**Sus scrofa NP_001231553.1 – eukaryotic translation initiation factor 3 subunit I**

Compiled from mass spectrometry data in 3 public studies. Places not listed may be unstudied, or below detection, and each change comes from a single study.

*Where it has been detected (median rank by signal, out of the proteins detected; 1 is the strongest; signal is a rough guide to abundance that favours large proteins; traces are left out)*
- muscle satellite cells  rank 700 of 2700 (1 study)
- skeletal muscle  rank 1000 of 1800 (2 studies, 850 to 1100)
- heart  rank 990 of 1700 (1 study)
- skeletal muscle (thigh)  rank 1100 of 1700 (1 study)
- skeletal muscle (upper arm)  rank 1000 of 1600 (1 study)